# Aminopeptidase (ERAP1) in Gallus gallus

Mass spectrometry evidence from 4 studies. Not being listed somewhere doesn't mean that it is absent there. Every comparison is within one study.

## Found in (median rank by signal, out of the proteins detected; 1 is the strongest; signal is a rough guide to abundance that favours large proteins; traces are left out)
bursa of Fabricius (Gallus gallus with Reticuloendotheliosis virus) | #150 of 5600 (1 study)
liver | #1900 of 5300 (1 study)

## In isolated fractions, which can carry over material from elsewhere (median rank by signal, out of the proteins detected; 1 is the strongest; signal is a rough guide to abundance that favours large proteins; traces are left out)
pectoralis major muscle, sarcoplasmic reticulum | #260 of 1700 (1 study)

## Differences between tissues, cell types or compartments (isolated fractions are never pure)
Gallus gallus embryo cells | migrasomes (collagen) vs cell body | 2.7× higher (n=3)
Gallus gallus embryo cells | migrasomes (trypsin) vs cell body | 2.1× higher (n=2)